**SURF4 (Surfeit locus protein 4) in Bos taurus**

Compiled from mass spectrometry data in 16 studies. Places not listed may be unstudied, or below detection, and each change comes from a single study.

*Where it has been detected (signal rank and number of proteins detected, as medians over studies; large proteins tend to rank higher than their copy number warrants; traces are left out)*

* granulosa cells  no. 160 of 4100 (1 study)
* embryo  no. 320 of 1700 (1 study)
* myoblasts  no. 630 of 4800 (1 study)
* liver  no. 330 of 720 (1 study)
* endometrial epithelial cells  no. 510 of 1700 (1 study)
* 8-12 cell embryo  no. 540 of 1600 (1 study)
* 4-6 cell embryo  no. 570 of 1600 (1 study)
* cumulus cells  no. 710 of 2100 (1 study)
* kidney  no. 1300 of 5200 (1 study)
* milk somatic cells  no. 790 of 1500 (1 study)
* MDBK cells (Bos taurus with Caprine alphaherpesvirus 1)  no. 1100 of 3100 (1 study)
* MDBK cells  no. 1200 of 3100 (1 study)
* blastocyst  no. 1100 of 2000 (1 study)
* rumen epithelium  no. 1400 of 3000 (1 study)
* corpus luteum  no. 1100 of 1700 (1 study)
* submandibular gland  no. 1800 of 3100 (1 study)
* anterior pituitary  no. 2400 of 3800 (1 study)

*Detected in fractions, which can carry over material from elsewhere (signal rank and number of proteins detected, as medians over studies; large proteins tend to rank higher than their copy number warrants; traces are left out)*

* heart, mitochondria  no. 940 of 3500 (1 study)

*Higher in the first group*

* high plane of nutrition vs moderate plane of nutrition [anterior pituitary gland of 21-week-old Angus heifer calves]: 2x (n=12)

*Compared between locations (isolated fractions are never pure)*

* outer cortex region 1 vs outer cortex region 2 [insoluble fraction of lens cortex fiber cells from bovine lenses]: 2.5x higher (n=4)